Secretory carrier-associated membrane protein 1 (SCAMP1) in Oryza sativa [Q8H5X5]

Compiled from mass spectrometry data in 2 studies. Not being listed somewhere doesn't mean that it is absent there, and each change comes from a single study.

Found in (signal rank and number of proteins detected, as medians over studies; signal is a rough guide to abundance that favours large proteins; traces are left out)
seed — #2500 of 6000 (1 study)

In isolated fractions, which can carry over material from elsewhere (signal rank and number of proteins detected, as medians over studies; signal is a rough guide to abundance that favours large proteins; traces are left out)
shoot, extracellular vesicles — #1200 of 3900 (1 study)

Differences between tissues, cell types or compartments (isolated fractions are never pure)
Oryza sativa | seed vs leaf | quantified only in seed (n=3)